## Gallus gallus Uncharacterized protein (SLC25A20)

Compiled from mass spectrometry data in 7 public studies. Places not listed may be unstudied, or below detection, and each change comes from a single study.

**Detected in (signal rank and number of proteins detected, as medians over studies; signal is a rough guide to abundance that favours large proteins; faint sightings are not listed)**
liver — rank 360 of 5300 (1 study)
chondrogenic micromass culture — rank 1700 of 5900 (1 study)
brain — rank 2500 of 6300 (1 study)
midbrain — rank 2600 of 5800 (1 study)
bursa of Fabricius (Gallus gallus with Reticuloendotheliosis virus) — rank 2700 of 5600 (1 study)
DT40 cells — rank 4200 of 6100 (1 study)

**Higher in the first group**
chondrogenic micromass cultures from chicken embryonic limb bud chondroprogenitor cells | day 15 vs day 1 of chondrogenic culture | 2.5-fold (n=3)
chondrogenic micromass cultures from chicken embryonic limb bud chondroprogenitor cells | day 6 vs day 1 of chondrogenic culture | 2-fold (n=3)

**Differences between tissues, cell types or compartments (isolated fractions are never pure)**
Gallus gallus embryo cells | migrasomes (trypsin) vs cell body | 2.2-fold higher (n=2)